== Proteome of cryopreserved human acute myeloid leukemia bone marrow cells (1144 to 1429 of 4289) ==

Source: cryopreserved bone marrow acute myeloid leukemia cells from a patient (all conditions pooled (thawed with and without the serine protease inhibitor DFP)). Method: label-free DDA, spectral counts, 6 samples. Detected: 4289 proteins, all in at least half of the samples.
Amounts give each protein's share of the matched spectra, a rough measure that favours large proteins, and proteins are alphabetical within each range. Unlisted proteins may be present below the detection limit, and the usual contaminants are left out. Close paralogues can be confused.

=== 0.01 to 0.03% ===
{"gene": "AAAS", "accession": "Q9NRG9", "protein name": "Aladin"}
{"gene": "ABCF2", "accession": "Q9UG63", "protein name": "ATP-binding cassette sub-family F member 2"}
{"gene": "ACAA1", "accession": "P09110", "protein name": "3-ketoacyl-CoA thiolase, peroxisomal"}
{"gene": "ACAT2", "accession": "Q9BWD1", "protein name": "Acetyl-CoA acetyltransferase, cytosolic"}
{"gene": "ACSL1", "accession": "P33121", "protein name": "Long-chain-fatty-acid--CoA ligase 1"}
{"gene": "ADAM10", "accession": "O14672", "protein name": "Disintegrin and metalloproteinase domain-containing protein 10"}
{"gene": "ADD1", "accession": "P35611", "protein name": "Alpha-adducin"}
{"gene": "AIMP1", "accession": "Q12904", "protein name": "Aminoacyl tRNA synthase complex-interacting multifunctional protein 1"}
{"gene": "AKAP8L", "accession": "Q9ULX6", "protein name": "A-kinase anchor protein 8-like"}
{"gene": "AKR1C1", "accession": "Q04828", "protein name": "Aldo-keto reductase family 1 member C1"}
{"gene": "ALDH1A2", "accession": "O94788", "protein name": "Retinal dehydrogenase 2"}
{"gene": "ANK1", "accession": "P16157", "protein name": "Ankyrin-1"}
{"gene": "ANP32E", "accession": "Q9BTT0", "protein name": "Acidic leucine-rich nuclear phosphoprotein 32 family member E"}
{"gene": "AP1B1", "accession": "Q10567", "protein name": "AP-1 complex subunit beta-1"}
{"gene": "AP3B1", "accession": "O00203", "protein name": "AP-3 complex subunit beta-1"}
{"gene": "APOOL", "accession": "Q6UXV4", "protein name": "MICOS complex subunit MIC27"}
{"gene": "APRT", "accession": "P07741", "protein name": "Adenine phosphoribosyltransferase"}
{"gene": "ARHGAP4", "accession": "P98171", "protein name": "Rho GTPase-activating protein 4"}
{"gene": "ARRB1", "accession": "P49407", "protein name": "Beta-arrestin-1"}
{"gene": "ATP5IF1", "accession": "Q9UII2", "protein name": "ATPase inhibitor, mitochondrial"}
{"gene": "ATP5MG", "accession": "O75964", "protein name": "ATP synthase F(0) complex subunit g, mitochondrial"}
{"gene": "ATP6V1E1", "accession": "P36543", "protein name": "V-type proton ATPase subunit E 1"}
{"gene": "ATP6V1H", "accession": "Q9UI12", "protein name": "V-type proton ATPase subunit H"}
{"gene": "AZU1", "accession": "P20160", "protein name": "Azurocidin"}
{"gene": "BDH1", "accession": "Q02338", "protein name": "D-beta-hydroxybutyrate dehydrogenase, mitochondrial"}
{"gene": "BLMH", "accession": "Q13867", "protein name": "Bleomycin hydrolase"}
{"gene": "BRIX1", "accession": "Q8TDN6", "protein name": "Ribosome biogenesis protein BRX1 homolog"}
{"gene": "BTF3L4", "accession": "Q96K17", "protein name": "Transcription factor BTF3 homolog 4"}
{"gene": "CAPN2", "accession": "P17655", "protein name": "Calpain-2 catalytic subunit"}
{"gene": "CBR1", "accession": "P16152", "protein name": "Carbonyl reductase [NADPH] 1"}
{"gene": "CELF2", "accession": "O95319", "protein name": "CUGBP Elav-like family member 2"}
{"gene": "CHAMP1", "accession": "Q96JM3", "protein name": "Chromosome alignment-maintaining phosphoprotein 1"}
{"gene": "CHCHD2", "accession": "Q9Y6H1", "protein name": "Coiled-coil-helix-coiled-coil-helix domain-containing protein 2"}
{"gene": "CHD1", "accession": "O14646", "protein name": "Chromodomain-helicase-DNA-binding protein 1"}
{"gene": "CHORDC1", "accession": "Q9UHD1", "protein name": "Cysteine and histidine-rich domain-containing protein 1"}
{"gene": "CLPB", "accession": "Q9H078", "protein name": "Mitochondrial disaggregase"}
{"gene": "CLPX", "accession": "O76031", "protein name": "ATP-dependent clpX-like chaperone, mitochondrial"}
{"gene": "CMPK1", "accession": "P30085", "protein name": "UMP-CMP kinase"}
{"gene": "CNBP", "accession": "P62633", "protein name": "CCHC-type zinc finger nucleic acid binding protein"}
{"gene": "CNOT1", "accession": "A5YKK6", "protein name": "CCR4-NOT transcription complex subunit 1"}
{"gene": "COQ5", "accession": "Q5HYK3", "protein name": "2-methoxy-6-polyprenyl-1,4-benzoquinol methylase, mitochondrial"}
{"gene": "COQ9", "accession": "O75208", "protein name": "Ubiquinone biosynthesis protein COQ9, mitochondrial"}
{"gene": "CORO7", "accession": "P57737", "protein name": "Coronin-7"}
{"gene": "COTL1", "accession": "Q14019", "protein name": "Coactosin-like protein"}
{"gene": "CPNE1", "accession": "Q99829", "protein name": "Copine-1"}
{"gene": "CREG1", "accession": "O75629", "protein name": "Protein CREG1"}
{"gene": "CSNK2B", "accession": "P67870", "protein name": "Casein kinase II subunit beta"}
{"gene": "CSTF1", "accession": "Q05048", "protein name": "Cleavage stimulation factor subunit 1"}
{"gene": "CTNNBL1", "accession": "Q8WYA6", "protein name": "Beta-catenin-like protein 1"}
{"gene": "CTPS1", "accession": "P17812", "protein name": "CTP synthase 1"}
{"gene": "CTR9", "accession": "Q6PD62", "protein name": "RNA polymerase-associated protein CTR9 homolog"}
{"gene": "CTSS", "accession": "P25774", "protein name": "Cathepsin S"}
{"gene": "CYB5B", "accession": "O43169", "protein name": "Cytochrome b5 type B"}
{"gene": "CYB5R1", "accession": "Q9UHQ9", "protein name": "NADH-cytochrome b5 reductase 1"}
{"gene": "DBI", "accession": "P07108", "protein name": "Acyl-CoA-binding protein"}
{"gene": "DCTN2", "accession": "Q13561", "protein name": "Dynactin subunit 2"}
{"gene": "DCXR", "accession": "Q7Z4W1", "protein name": "L-xylulose reductase"}
{"gene": "DDRGK1", "accession": "Q96HY6", "protein name": "DDRGK domain-containing protein 1"}
{"gene": "DDX19A", "accession": "Q9NUU7", "protein name": "ATP-dependent RNA helicase DDX19A"}
{"gene": "DDX47", "accession": "Q9H0S4", "protein name": "Probable ATP-dependent RNA helicase DDX47"}
{"gene": "DDX50", "accession": "Q9BQ39", "protein name": "ATP-dependent RNA helicase DDX50"}
{"gene": "DHRS4", "accession": "Q9BTZ2", "protein name": "Dehydrogenase/reductase SDR family member 4"}
{"gene": "DHRS7", "accession": "Q9Y394", "protein name": "Dehydrogenase/reductase SDR family member 7"}
{"gene": "DHX38", "accession": "Q92620", "protein name": "Pre-mRNA-splicing factor ATP-dependent RNA helicase PRP16"}
{"gene": "DIS3", "accession": "Q9Y2L1", "protein name": "Exosome complex exonuclease RRP44"}
{"gene": "DNAJA3", "accession": "Q96EY1", "protein name": "DnaJ homolog subfamily A member 3, mitochondrial"}
{"gene": "DNAJC7", "accession": "Q99615", "protein name": "DnaJ homolog subfamily C member 7"}
{"gene": "DPP7", "accession": "Q9UHL4", "protein name": "Dipeptidyl peptidase 2"}
{"gene": "DPYSL2", "accession": "Q16555", "protein name": "Dihydropyrimidinase-related protein 2"}
{"gene": "DYNC1LI1", "accession": "Q9Y6G9", "protein name": "Cytoplasmic dynein 1 light intermediate chain 1"}
{"gene": "EBNA1BP2", "accession": "Q99848", "protein name": "Probable rRNA-processing protein EBP2"}
{"gene": "EFHD2", "accession": "Q96C19", "protein name": "EF-hand domain-containing protein D2"}
{"gene": "EIF2A", "accession": "Q9BY44", "protein name": "Eukaryotic translation initiation factor 2A"}
{"gene": "EIF3H", "accession": "O15372", "protein name": "Eukaryotic translation initiation factor 3 subunit H"}
{"gene": "EIF3J", "accession": "O75822", "protein name": "Eukaryotic translation initiation factor 3 subunit J"}
{"gene": "ELMO1", "accession": "Q92556", "protein name": "Engulfment and cell motility protein 1"}
{"gene": "EMG1", "accession": "Q92979", "protein name": "Ribosomal RNA small subunit methyltransferase NEP1"}
{"gene": "EPB41", "accession": "P11171", "protein name": "Protein 4.1"}
{"gene": "EPX", "accession": "P11678", "protein name": "Eosinophil peroxidase"}
{"gene": "ETFDH", "accession": "Q16134", "protein name": "Electron transfer flavoprotein-ubiquinone oxidoreductase, mitochondrial"}
{"gene": "ETHE1", "accession": "O95571", "protein name": "Persulfide dioxygenase ETHE1, mitochondrial"}
{"gene": "FDFT1", "accession": "P37268", "protein name": "Squalene synthase"}
{"gene": "FDXR", "accession": "P22570", "protein name": "NADPH:adrenodoxin oxidoreductase, mitochondrial"}
{"gene": "FKBP8", "accession": "Q14318", "protein name": "Peptidyl-prolyl cis-trans isomerase FKBP8"}
{"gene": "FUBP3", "accession": "Q96I24", "protein name": "Far upstream element-binding protein 3"}
{"gene": "GAR1", "accession": "Q9NY12", "protein name": "H/ACA ribonucleoprotein complex subunit 1"}
{"gene": "GCDH", "accession": "Q92947", "protein name": "Glutaryl-CoA dehydrogenase, mitochondrial"}
{"gene": "GET3", "accession": "O43681", "protein name": "ATPase GET3"}
{"gene": "GFPT1", "accession": "Q06210", "protein name": "Glutamine--fructose-6-phosphate aminotransferase [isomerizing] 1"}
{"gene": "GLO1", "accession": "Q04760", "protein name": "Lactoylglutathione lyase"}
{"gene": "GNL3", "accession": "Q9BVP2", "protein name": "Guanine nucleotide-binding protein-like 3"}
{"gene": "GNS", "accession": "P15586", "protein name": "N-acetylglucosamine-6-sulfatase"}
{"gene": "GOLGA2", "accession": "Q08379", "protein name": "Golgin subfamily A member 2"}
{"gene": "GOLGB1", "accession": "Q14789", "protein name": "Golgin subfamily B member 1"}
{"gene": "GOLIM4", "accession": "O00461", "protein name": "Golgi integral membrane protein 4"}
{"gene": "GORASP2", "accession": "Q9H8Y8", "protein name": "Golgi reassembly-stacking protein 2"}
{"gene": "GSPT1", "accession": "P15170", "protein name": "Eukaryotic peptide chain release factor GTP-binding subunit ERF3A"}
{"gene": "HARS1", "accession": "P12081", "protein name": "Histidine--tRNA ligase, cytoplasmic"}
{"gene": "HAT1", "accession": "O14929", "protein name": "Histone acetyltransferase type B catalytic subunit"}
{"gene": "HBE1", "accession": "P02100", "protein name": "Hemoglobin subunit epsilon"}
{"gene": "HMGCL", "accession": "P35914", "protein name": "Hydroxymethylglutaryl-CoA lyase, mitochondrial"}
{"gene": "HMGN5", "accession": "P82970", "protein name": "High mobility group nucleosome-binding domain-containing protein 5"}
{"gene": "HSD17B12", "accession": "Q53GQ0", "protein name": "Very-long-chain 3-oxoacyl-CoA reductase"}
{"gene": "IGF2R", "accession": "P11717", "protein name": "Cation-independent mannose-6-phosphate receptor"}
{"gene": "ILVBL", "accession": "A1L0T0", "protein name": "2-hydroxyacyl-CoA lyase 2"}
{"gene": "ITGAL", "accession": "P20701", "protein name": "Integrin alpha-L"}
{"gene": "ITGB1", "accession": "P05556", "protein name": "Integrin beta-1"}
{"gene": "KPNA6", "accession": "O60684", "protein name": "Importin subunit alpha-7"}
{"gene": "LAMP1", "accession": "P11279", "protein name": "Lysosome-associated membrane glycoprotein 1"}
{"gene": "LAMP2", "accession": "P13473", "protein name": "Lysosome-associated membrane glycoprotein 2"}
{"gene": "LAMTOR2", "accession": "Q9Y2Q5", "protein name": "Ragulator complex protein LAMTOR2"}
{"gene": "LAMTOR3", "accession": "Q9UHA4", "protein name": "Ragulator complex protein LAMTOR3"}
{"gene": "LAMTOR5", "accession": "O43504", "protein name": "Ragulator complex protein LAMTOR5"}
{"gene": "LEMD3", "accession": "Q9Y2U8", "protein name": "Inner nuclear membrane protein Man1"}
{"gene": "LNPEP", "accession": "Q9UIQ6", "protein name": "Leucyl-cystinyl aminopeptidase"}
{"gene": "LPCAT2", "accession": "Q7L5N7", "protein name": "Lysophosphatidylcholine acyltransferase 2"}
{"gene": "LSM2", "accession": "Q9Y333", "protein name": "U6 snRNA-associated Sm-like protein LSm2"}
{"gene": "LSM4", "accession": "Q9Y4Z0", "protein name": "U6 snRNA-associated Sm-like protein LSm4"}
{"gene": "LYAR", "accession": "Q9NX58", "protein name": "Cell growth-regulating nucleolar protein"}
{"gene": "LYN", "accession": "P07948", "protein name": "Tyrosine-protein kinase Lyn"}
{"gene": "LYPLA1", "accession": "O75608", "protein name": "Acyl-protein thioesterase 1"}
{"gene": "M6PR", "accession": "P20645", "protein name": "Cation-dependent mannose-6-phosphate receptor"}
{"gene": "MANBA", "accession": "O00462", "protein name": "Beta-mannosidase"}
{"gene": "MANF", "accession": "P55145", "protein name": "Mesencephalic astrocyte-derived neurotrophic factor"}
{"gene": "MAPK14", "accession": "Q16539", "protein name": "Mitogen-activated protein kinase 14"}
{"gene": "MCFD2", "accession": "Q8NI22", "protein name": "Multiple coagulation factor deficiency protein 2"}
{"gene": "METAP1", "accession": "P53582", "protein name": "Methionine aminopeptidase 1"}
{"gene": "MPHOSPH10", "accession": "O00566", "protein name": "U3 small nucleolar ribonucleoprotein protein MPP10"}
{"gene": "MPP1", "accession": "Q00013", "protein name": "55 kDa erythrocyte membrane protein"}
{"gene": "MRE11", "accession": "P49959", "protein name": "Double-strand break repair protein MRE11"}
{"gene": "MRPL1", "accession": "Q9BYD6", "protein name": "Large ribosomal subunit protein uL1m"}
{"gene": "MRPL37", "accession": "Q9BZE1", "protein name": "Large ribosomal subunit protein mL37"}
{"gene": "MRPS22", "accession": "P82650", "protein name": "Small ribosomal subunit protein mS22"}
{"gene": "MTPN", "accession": "P58546", "protein name": "Myotrophin"}
{"gene": "MTX2", "accession": "O75431", "protein name": "Metaxin-2"}
{"gene": "MYDGF", "accession": "Q969H8", "protein name": "Myeloid-derived growth factor"}
{"gene": "NACA", "accession": "E9PAV3", "protein name": "Nascent polypeptide-associated complex subunit alpha, muscle-specific form"}
{"gene": "NAP1L4", "accession": "Q99733", "protein name": "Nucleosome assembly protein 1-like 4"}
{"gene": "NBAS", "accession": "A2RRP1", "protein name": "NBAS subunit of NRZ tethering complex"}
{"gene": "NDUFA13", "accession": "Q9P0J0", "protein name": "NADH dehydrogenase [ubiquinone] 1 alpha subcomplex subunit 13"}
{"gene": "NDUFB10", "accession": "O96000", "protein name": "NADH dehydrogenase [ubiquinone] 1 beta subcomplex subunit 10"}
{"gene": "NDUFB9", "accession": "Q9Y6M9", "protein name": "NADH dehydrogenase [ubiquinone] 1 beta subcomplex subunit 9"}
{"gene": "NDUFS8", "accession": "O00217", "protein name": "NADH dehydrogenase [ubiquinone] iron-sulfur protein 8, mitochondrial"}
{"gene": "NHERF1", "accession": "O14745", "protein name": "Na(+)/H(+) exchange regulatory cofactor NHE-RF1"}
{"gene": "NIP7", "accession": "Q9Y221", "protein name": "60S ribosome subunit biogenesis protein NIP7 homolog"}
{"gene": "NIPSNAP1", "accession": "Q9BPW8", "protein name": "Protein NipSnap homolog 1"}
{"gene": "NLN", "accession": "Q9BYT8", "protein name": "Neurolysin, mitochondrial"}
{"gene": "NOC2L", "accession": "Q9Y3T9", "protein name": "Nucleolar complex protein 2 homolog"}
{"gene": "NOC4L", "accession": "Q9BVI4", "protein name": "Nucleolar complex protein 4 homolog"}
{"gene": "NOL11", "accession": "Q9H8H0", "protein name": "Nucleolar protein 11"}
{"gene": "NOP10", "accession": "Q9NPE3", "protein name": "H/ACA ribonucleoprotein complex subunit 3"}
{"gene": "NOP2", "accession": "P46087", "protein name": "28S rRNA (cytosine(4447)-C(5))-methyltransferase"}
{"gene": "NRDC", "accession": "O43847", "protein name": "Nardilysin"}
{"gene": "NUP43", "accession": "Q8NFH3", "protein name": "Nucleoporin Nup43"}
{"gene": "NUP88", "accession": "Q99567", "protein name": "Nuclear pore complex protein Nup88"}
{"gene": "NUTF2", "accession": "P61970", "protein name": "Nuclear transport factor 2"}
{"gene": "PDCD6", "accession": "O75340", "protein name": "Programmed cell death protein 6"}
{"gene": "PEDS1-UBE2V1", "accession": "I3L0A0", "protein name": "HCG2044781"}
{"gene": "PGRMC1", "accession": "O00264", "protein name": "Membrane-associated progesterone receptor component 1"}
{"gene": "PHGDH", "accession": "O43175", "protein name": "D-3-phosphoglycerate dehydrogenase"}
{"gene": "PICALM", "accession": "Q13492", "protein name": "Phosphatidylinositol-binding clathrin assembly protein"}
{"gene": "PIGS", "accession": "Q96S52", "protein name": "GPI-anchor transamidase component PIGS"}
{"gene": "PITPNB", "accession": "P48739", "protein name": "Phosphatidylinositol transfer protein beta isoform"}
{"gene": "PLD4", "accession": "Q96BZ4", "protein name": "5'-3' exonuclease PLD4"}
{"gene": "PLEK", "accession": "P08567", "protein name": "Pleckstrin"}
{"gene": "POGZ", "accession": "Q7Z3K3", "protein name": "Pogo transposable element with ZNF domain"}
{"gene": "POLDIP3", "accession": "Q9BY77", "protein name": "Polymerase delta-interacting protein 3"}
{"gene": "PPHLN1", "accession": "Q8NEY8", "protein name": "Periphilin-1"}
{"gene": "PPIE", "accession": "Q9UNP9", "protein name": "Peptidyl-prolyl cis-trans isomerase E"}
{"gene": "PPIL1", "accession": "Q9Y3C6", "protein name": "Peptidyl-prolyl cis-trans isomerase-like 1"}
{"gene": "PPP1CA", "accession": "P62136", "protein name": "Serine/threonine-protein phosphatase PP1-alpha catalytic subunit"}
{"gene": "PPP1R10", "accession": "Q96QC0", "protein name": "Serine/threonine-protein phosphatase 1 regulatory subunit 10"}
{"gene": "PPP1R8", "accession": "Q12972", "protein name": "Nuclear inhibitor of protein phosphatase 1"}
{"gene": "PRCP", "accession": "P42785", "protein name": "Lysosomal Pro-X carboxypeptidase"}
{"gene": "PREB", "accession": "Q9HCU5", "protein name": "Guanine nucleotide-exchange factor SEC12"}
{"gene": "PRKAR1A", "accession": "P10644", "protein name": "cAMP-dependent protein kinase type I-alpha regulatory subunit"}
{"gene": "PRKCD", "accession": "Q05655", "protein name": "Protein kinase C delta type"}
{"gene": "PRP4K", "accession": "Q13523", "protein name": "Serine/threonine-protein kinase PRP4 homolog"}
{"gene": "PRSS57", "accession": "Q6UWY2", "protein name": "Serine protease 57"}
{"gene": "PSMB2", "accession": "P49721", "protein name": "Proteasome subunit beta type-2"}
{"gene": "PSMB8", "accession": "P28062", "protein name": "Proteasome subunit beta type-8"}
{"gene": "PSMD10", "accession": "O75832", "protein name": "26S proteasome non-ATPase regulatory subunit 10"}
{"gene": "PSMD12", "accession": "O00232", "protein name": "26S proteasome non-ATPase regulatory subunit 12"}
{"gene": "PSMD4", "accession": "P55036", "protein name": "26S proteasome non-ATPase regulatory subunit 4"}
{"gene": "PSMD5", "accession": "Q16401", "protein name": "26S proteasome non-ATPase regulatory subunit 5"}
{"gene": "PSMD7", "accession": "P51665", "protein name": "26S proteasome non-ATPase regulatory subunit 7"}
{"gene": "PTCD3", "accession": "Q96EY7", "protein name": "Small ribosomal subunit protein mS39"}
{"gene": "PUM3", "accession": "Q15397", "protein name": "Pumilio homolog 3"}
{"gene": "PWP2", "accession": "Q15269", "protein name": "Periodic tryptophan protein 2 homolog"}
{"gene": "PYCARD", "accession": "Q9ULZ3", "protein name": "Apoptosis-associated speck-like protein containing a CARD"}
{"gene": "PYCR1", "accession": "P32322", "protein name": "Pyrroline-5-carboxylate reductase 1, mitochondrial"}
{"gene": "RAB21", "accession": "Q9UL25", "protein name": "Ras-related protein Rab-21"}
{"gene": "RAB27A", "accession": "P51159", "protein name": "Ras-related protein Rab-27A"}
{"gene": "RAB32", "accession": "Q13637", "protein name": "Ras-related protein Rab-32"}
{"gene": "RAB44", "accession": "Q7Z6P3", "protein name": "Ras-related protein Rab-44"}
{"gene": "RALY", "accession": "Q9UKM9", "protein name": "RNA-binding protein Raly"}
{"gene": "RAVER1", "accession": "Q8IY67", "protein name": "Ribonucleoprotein PTB-binding 1"}
{"gene": "RBM3", "accession": "P98179", "protein name": "RNA-binding protein 3"}
{"gene": "RCN2", "accession": "Q14257", "protein name": "Reticulocalbin-2"}
{"gene": "RDH13", "accession": "Q8NBN7", "protein name": "Retinol dehydrogenase 13"}
{"gene": "RFC4", "accession": "P35249", "protein name": "Replication factor C subunit 4"}
{"gene": "RHOG", "accession": "P84095", "protein name": "Rho-related GTP-binding protein RhoG"}
{"gene": "RIF1", "accession": "Q5UIP0", "protein name": "Telomere-associated protein RIF1"}
{"gene": "RMDN1", "accession": "Q96DB5", "protein name": "Regulator of microtubule dynamics protein 1"}
{"gene": "RNASE3", "accession": "P12724", "protein name": "Eosinophil cationic protein"}
{"gene": "RNF2", "accession": "Q99496", "protein name": "E3 ubiquitin-protein ligase RING2"}
{"gene": "RO60", "accession": "P10155", "protein name": "RNA-binding protein RO60"}
{"gene": "RPA2", "accession": "P15927", "protein name": "Replication protein A 32 kDa subunit"}
{"gene": "RPL13A", "accession": "P40429", "protein name": "Large ribosomal subunit protein uL13"}
{"gene": "RPL14", "accession": "P50914", "protein name": "Large ribosomal subunit protein eL14"}
{"gene": "RPL18A", "accession": "Q02543", "protein name": "Large ribosomal subunit protein eL20"}
{"gene": "RPL19", "accession": "P84098", "protein name": "Large ribosomal subunit protein eL19"}
{"gene": "RPL22", "accession": "P35268", "protein name": "Large ribosomal subunit protein eL22"}
{"gene": "RPL23A", "accession": "P62750", "protein name": "Large ribosomal subunit protein uL23"}
{"gene": "RPL37A", "accession": "P61513", "protein name": "Large ribosomal subunit protein eL43"}
{"gene": "RPS26", "accession": "P62854", "protein name": "Small ribosomal subunit protein eS26"}
{"gene": "RPS27", "accession": "P42677", "protein name": "Small ribosomal subunit protein eS27"}
{"gene": "RPS6", "accession": "P62753", "protein name": "Small ribosomal subunit protein eS6"}
{"gene": "RPS6KA3", "accession": "P51812", "protein name": "Ribosomal protein S6 kinase alpha-3"}
{"gene": "RSF1", "accession": "Q96T23", "protein name": "Remodeling and spacing factor 1"}
{"gene": "S100A11", "accession": "P31949", "protein name": "Protein S100-A11"}
{"gene": "SAE1", "accession": "Q9UBE0", "protein name": "SUMO-activating enzyme subunit 1"}
{"gene": "SCAF11", "accession": "Q99590", "protein name": "Protein SCAF11"}
{"gene": "SCAF4", "accession": "O95104", "protein name": "SR-related and CTD-associated factor 4"}
{"gene": "SEC24C", "accession": "P53992", "protein name": "Protein transport protein Sec24C"}
{"gene": "SEC61A1", "accession": "P61619", "protein name": "Protein transport protein Sec61 subunit alpha isoform 1"}
{"gene": "SEPHS1", "accession": "P49903", "protein name": "Selenide, water dikinase 1"}
{"gene": "SERPINB9", "accession": "P50453", "protein name": "Serpin B9"}
{"gene": "SERPINH1", "accession": "P50454", "protein name": "Serpin H1"}
{"gene": "SF3B5", "accession": "Q9BWJ5", "protein name": "Splicing factor 3B subunit 5"}
{"gene": "SKIC8", "accession": "Q9GZS3", "protein name": "Superkiller complex protein 8"}
{"gene": "SLC25A22", "accession": "Q9H936", "protein name": "Mitochondrial glutamate carrier 1"}
{"gene": "SLC25A6", "accession": "P12236", "protein name": "ADP/ATP translocase 3"}
{"gene": "SLC27A2", "accession": "O14975", "protein name": "Long-chain fatty acid transport protein 2"}
{"gene": "SLIRP", "accession": "Q9GZT3", "protein name": "SRA stem-loop-interacting RNA-binding protein, mitochondrial"}
{"gene": "SMARCA4", "accession": "P51532", "protein name": "SWI/SNF-related matrix-associated actin-dependent regulator of chromatin subfamily A member 4"}
{"gene": "SNX2", "accession": "O60749", "protein name": "Sorting nexin-2"}
{"gene": "SORL1", "accession": "Q92673", "protein name": "Sortilin-related receptor"}
{"gene": "SP100", "accession": "P23497", "protein name": "Nuclear autoantigen Sp-100"}
{"gene": "SPTLC1", "accession": "O15269", "protein name": "Serine palmitoyltransferase 1"}
{"gene": "SPTLC2", "accession": "O15270", "protein name": "Serine palmitoyltransferase 2"}
{"gene": "SRP14", "accession": "P37108", "protein name": "Signal recognition particle 14 kDa protein"}
{"gene": "SRRM1", "accession": "Q8IYB3", "protein name": "Serine/arginine repetitive matrix protein 1"}
{"gene": "SRSF11", "accession": "Q05519", "protein name": "Serine/arginine-rich splicing factor 11"}
{"gene": "STAG2", "accession": "Q8N3U4", "protein name": "Cohesin subunit SA-2"}
{"gene": "STAT1", "accession": "P42224", "protein name": "Signal transducer and activator of transcription 1-alpha/beta"}
{"gene": "STAT3", "accession": "P40763", "protein name": "Signal transducer and activator of transcription 3"}
{"gene": "STT3A", "accession": "P46977", "protein name": "Dolichyl-diphosphooligosaccharide--protein glycosyltransferase subunit STT3A"}
{"gene": "SUMF2", "accession": "Q8NBJ7", "protein name": "Inactive C-alpha-formylglycine-generating enzyme 2"}
{"gene": "TAPBP", "accession": "O15533", "protein name": "Tapasin"}
{"gene": "TBCA", "accession": "O75347", "protein name": "Tubulin-specific chaperone A"}
{"gene": "TBL2", "accession": "Q9Y4P3", "protein name": "Transducin beta-like protein 2"}
{"gene": "TBRG4", "accession": "Q969Z0", "protein name": "FAST kinase domain-containing protein 4"}
{"gene": "TECR", "accession": "Q9NZ01", "protein name": "Very-long-chain enoyl-CoA reductase"}
{"gene": "TERF2", "accession": "Q15554", "protein name": "Telomeric repeat-binding factor 2"}
{"gene": "TES", "accession": "Q9UGI8", "protein name": "Testin"}
{"gene": "THOC3", "accession": "Q96J01", "protein name": "THO complex subunit 3"}
{"gene": "THOC7", "accession": "Q6I9Y2", "protein name": "THO complex subunit 7"}
{"gene": "THUMPD1", "accession": "Q9NXG2", "protein name": "THUMP domain-containing protein 1"}
{"gene": "THYN1", "accession": "Q9P016", "protein name": "Thymocyte nuclear protein 1"}
{"gene": "TM9SF2", "accession": "Q99805", "protein name": "Transmembrane 9 superfamily member 2"}
{"gene": "TM9SF3", "accession": "Q9HD45", "protein name": "Transmembrane 9 superfamily member 3"}
{"gene": "TMED7", "accession": "Q9Y3B3", "protein name": "Transmembrane emp24 domain-containing protein 7"}
{"gene": "TMOD3", "accession": "Q9NYL9", "protein name": "Tropomodulin-3"}
{"gene": "TMT1A", "accession": "Q9H8H3", "protein name": "Thiol S-methyltransferase TMT1A"}
{"gene": "TMX3", "accession": "Q96JJ7", "protein name": "Protein disulfide-isomerase TMX3"}
{"gene": "TPM3", "accession": "P06753", "protein name": "Tropomyosin alpha-3 chain"}
{"gene": "TRMT1L", "accession": "Q7Z2T5", "protein name": "tRNA (guanine(27)-N(2))-dimethyltransferase"}
{"gene": "TSFM", "accession": "P43897", "protein name": "Elongation factor Ts, mitochondrial"}
{"gene": "TSN", "accession": "Q15631", "protein name": "Translin"}
{"gene": "TXNDC12", "accession": "O95881", "protein name": "Thioredoxin domain-containing protein 12"}
{"gene": "UCHL3", "accession": "P15374", "protein name": "Ubiquitin carboxyl-terminal hydrolase isozyme L3"}
{"gene": "UCHL5", "accession": "Q9Y5K5", "protein name": "Ubiquitin carboxyl-terminal hydrolase isozyme L5"}
{"gene": "UFL1", "accession": "O94874", "protein name": "E3 UFM1-protein ligase 1"}
{"gene": "UGP2", "accession": "Q16851", "protein name": "UTP--glucose-1-phosphate uridylyltransferase"}
{"gene": "UROD", "accession": "P06132", "protein name": "Uroporphyrinogen decarboxylase"}
{"gene": "USP9X", "accession": "Q93008", "protein name": "Ubiquitin carboxyl-terminal hydrolase 9X"}
{"gene": "UTP18", "accession": "Q9Y5J1", "protein name": "U3 small nucleolar RNA-associated protein 18 homolog"}
{"gene": "VPS26A", "accession": "O75436", "protein name": "Vacuolar protein sorting-associated protein 26A"}
{"gene": "WDR18", "accession": "Q9BV38", "protein name": "WD repeat-containing protein 18"}
{"gene": "WDR5", "accession": "P61964", "protein name": "WD repeat-containing protein 5"}
{"gene": "ZC3H11A", "accession": "O75152", "protein name": "Zinc finger CCCH domain-containing protein 11A"}
{"gene": "ZC3H14", "accession": "Q6PJT7", "protein name": "Zinc finger CCCH domain-containing protein 14"}
{"gene": "ZC3H4", "accession": "Q9UPT8", "protein name": "Zinc finger CCCH domain-containing protein 4"}
{"gene": "ZFR", "accession": "Q96KR1", "protein name": "Zinc finger RNA-binding protein"}
{"gene": "ZMPSTE24", "accession": "O75844", "protein name": "CAAX prenyl protease 1 homolog"}